SOD2 Superoxide dismutase [Mn], mitochondrial in Saccharomyces cerevisiae

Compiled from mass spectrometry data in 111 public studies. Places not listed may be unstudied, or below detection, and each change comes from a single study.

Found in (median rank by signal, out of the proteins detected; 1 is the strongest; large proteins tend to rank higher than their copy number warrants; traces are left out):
* meiotic cells  rank 160 of 2600 (1 study)
* colonies  rank 160 of 2500 (1 study)
* cultured cells  rank 490 of 2800 (93 studies, middle half 320 to 720)
* yeast bread (Triticum aestivum with Saccharomyces cerevisiae)  rank 610 of 1400 (1 study)

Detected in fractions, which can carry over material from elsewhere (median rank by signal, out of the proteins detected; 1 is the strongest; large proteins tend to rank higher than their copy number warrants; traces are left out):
* cultured cells, mitochondria  rank 71 of 2600 (7 studies, 37 to 380)
* cultured cells, 3,000 g pellet  rank 250 of 3900 (1 study)
* cultured cells, nucleus  rank 240 of 3300 (1 study)
* cultured cells, 1,000 g pellet  rank 300 of 3900 (1 study)
* cultured cells, vacuoles  rank 350 of 2000 (2 studies, 130 to 580)
* cultured cells, 6,000 g pellet  rank 520 of 4000 (1 study)
* cultured cells, soluble fraction  rank 440 of 2700 (3 studies, 270 to 530)
* cultured cells, chromatin  rank 660 of 4000 (1 study)

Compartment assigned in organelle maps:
* mitochondrion  yeast cells

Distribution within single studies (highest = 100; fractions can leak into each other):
* fractions of cultured cells: 100 kDa filter retentate 100, 50 kDa filter retentate 82
* fractions of cultured cells: 3,000 g pellet 100, 1,000 g pellet 65, 6,000 g pellet 27, 12,000 g pellet 1, down to cytosol 1

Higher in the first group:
* Saccharomyces cerevisiae cells; stationary phase vs logarithmic phase, both in YPD medium: 4.1x (n=2)
* wild-type Saccharomyces cerevisiae cells grown in SCD medium; tunicamycin (4 h) vs untreated: 1.5x (n=4)
* wild-type Saccharomyces cerevisiae cells grown in SCD medium; tunicamycin (4 h) vs untreated, in rpn4 deletion cells: 1.6x (n=4)
* Saccharomyces cerevisiae chemostat cultures at dilution rate 0.2 per hour; nitrogen limitation (C/N 50) vs carbon limitation: 2.4x (n=2)
* Saccharomyces cerevisiae chemostat cultures at dilution rate 0.2 per hour; nitrogen limitation (C/N 115) vs carbon limitation: 2.4x (n=2)
* whole-cell extract of alpha-factor G1-arrested Saccharomyces cerevisiae cells; Zeocin vs untreated, in nhp6a nhp6b double deletion cells: 1.3x (n=3)
* Saccharomyces cerevisiae cells; 37 °C for 60 min vs 25 °C, Hsf1-depleted Msn2/4-deleted cells: 1.6x (n=3)
* diploid SK1 budding yeast cells; 10 h vs 0 h in sporulation medium: 1.5x (n=3)
* Saccharomyces cerevisiae wild-type BY4742 cells grown in SCD medium; H2O2 (0.4 mM, 1 h) vs unstressed, wild-type strain: 1.9x (n=4)
* Saccharomyces cerevisiae homogenic eIF4G1-only strain cells grown in SCD medium; H2O2 (0.4 mM, 1 h) vs unstressed, eIF4G1-only strain: 1.8x (n=4)
* Saccharomyces cerevisiae homogenic eIF4G2-only strain cells grown in SCD medium; H2O2 (0.4 mM, 1 h) vs unstressed, eIF4G2-only strain: 2.4x (n=3)
* Saccharomyces cerevisiae yeast cells grown in YPD medium; 3D printed PLA matrix in static culture vs static culture without matrix: 2.3x (n=3)
* Saccharomyces cerevisiae yeast cells grown in YPD medium; shaking vs static culture: 6.2x (n=3)
* Saccharomyces cerevisiae BY4741 cells grown in YPD; 41°C for 4 h vs 25°C, in wild-type: 1.6x (n=3)
* formaldehyde cross-linked total lysate (low-speed clarified) of Saccharomyces cerevisiae cells expressing Myc-tagged Tpk3; heat stress (39 C) vs unstressed: 1.8x (n=3)
* Saccharomyces cerevisiae cells; ethanol vs glucose as carbon source, wild type: 5.4x (n=4)
* haploid Saccharomyces cerevisiae cells grown in SCD medium; prior heat shock vs no heat shock, 1 h glucose starvation: 2.5x (n=4)
* haploid Saccharomyces cerevisiae cells grown in SCD medium; prior heat shock vs no heat shock, 20 h glucose starvation: 2.3x (n=4)

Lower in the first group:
* chromatin fraction of alpha-factor G1-arrested Saccharomyces cerevisiae cells; Zeocin vs untreated, in wild-type cells: 2.2x (n=3)
* Saccharomyces cerevisiae anchor-away strain cells; Hsf1 depletion with Msn2/Msn4 deletion vs control strain, at 37 °C for 30 min: 2x (n=3)
* Saccharomyces cerevisiae cells; 2 h recovery vs YPE growth, wild type: 1.7x (n=3)
* W303 Saccharomyces cerevisiae cells synchronized in G1 with alpha factor and released; nocodazole mitotic arrest (90 min) vs early S-phase (30 min) after release from G1: 1.4x (n=3)
* Saccharomyces cerevisiae cells; strain YSy764 vs wild-type BY4741, both in SCG medium: 1.6x (n=3)

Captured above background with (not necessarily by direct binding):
* Psd1-His containing complexes from mitochondria of Saccharomyces cerevisiae; Psd1-His vs untagged wild type: 5.5x (n=4)

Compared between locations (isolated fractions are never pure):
* Saccharomyces cerevisiae cells expressing Elo3 bait grown in SCD complete medium; Elo3-isolated ER membranes vs whole cell lysate: 14x lower (n=3)
* Saccharomyces cerevisiae cells expressing Rtn1 bait grown in SCD complete medium; Rtn1-isolated ER membranes vs whole cell lysate: 12x lower (n=3)